Ugt2a3 – UDP-glucuronosyltransferase, Rattus norvegicus

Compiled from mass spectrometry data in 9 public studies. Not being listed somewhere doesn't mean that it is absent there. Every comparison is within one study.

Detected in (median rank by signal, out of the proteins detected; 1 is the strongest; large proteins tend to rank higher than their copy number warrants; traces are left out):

* primary hepatocytes	#820 of 2200 (1 study)
* liver	#1700 of 3700 (7 studies, 830 to 3800)

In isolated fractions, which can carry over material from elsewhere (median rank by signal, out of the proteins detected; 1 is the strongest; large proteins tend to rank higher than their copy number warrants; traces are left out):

* liver, microsomes	#430 of 5400 (1 study)

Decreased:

* pregnancy (day 18 of gestation) vs non-pregnant — liver of adult female Wistar rats — 4.9-fold (n=7)